**amph-1 AMPHiphysin homolog, Caenorhabditis elegans**

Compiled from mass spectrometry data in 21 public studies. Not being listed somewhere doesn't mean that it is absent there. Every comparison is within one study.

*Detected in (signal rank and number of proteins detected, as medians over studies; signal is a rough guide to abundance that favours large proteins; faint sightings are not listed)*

* whole organism	no. 1100 of 3800 (7 studies, 440 to 1800)
* young adult	no. 1300 of 5400 (1 study)
* whole animal	no. 1500 of 4700 (4 studies, 1100 to 2000)
* dauer larva	no. 1300 of 3100 (1 study)
* adult worm	no. 1400 of 2100 (1 study)
* whole body	no. 2300 of 5100 (5 studies, 1100 to 3000)
* larva	no. 2100 of 3300 (1 study)

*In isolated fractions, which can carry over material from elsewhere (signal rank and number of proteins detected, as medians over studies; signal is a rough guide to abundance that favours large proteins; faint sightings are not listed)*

* whole-animal lysate, soluble fraction	no. 770 of 4000 (1 study)

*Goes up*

* UV-B (60 mJ/cm2, 6 h) vs mock treatment, in whole L1 larvae of Caenorhabditis elegans (wild type N2): 1.5x (n=5)
* UV-B (60 mJ/cm2, 6 h) vs mock treatment, in whole L1 larvae of Caenorhabditis elegans lin-52(n771) mutants: 1.5x (n=5)

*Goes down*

* L3 larvae (exiting dauer) vs dauer larvae, in whole daf-2(e1370) mutant Caenorhabditis elegans larvae: 3.6x (n=3)

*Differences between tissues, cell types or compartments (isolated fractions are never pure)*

* gonad vs intestine, tissue pooled from five worms, in Caenorhabditis elegans: quantified only in intestine, 5 worms (n=4)